# Chaetomium thermophilum Clustered mitochondria protein homolog (CLU1)

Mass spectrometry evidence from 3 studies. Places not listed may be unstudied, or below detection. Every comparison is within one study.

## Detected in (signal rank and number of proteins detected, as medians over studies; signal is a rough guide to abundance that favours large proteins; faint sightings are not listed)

- mycelium	#200 of 3700 (1 study)
- cultured cells	#240 of 5000 (1 study)

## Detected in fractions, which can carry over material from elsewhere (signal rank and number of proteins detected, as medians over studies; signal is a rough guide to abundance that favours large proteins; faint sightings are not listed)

- cultured cells, high-molecular-weight SEC fractions	#270 of 3000 (1 study)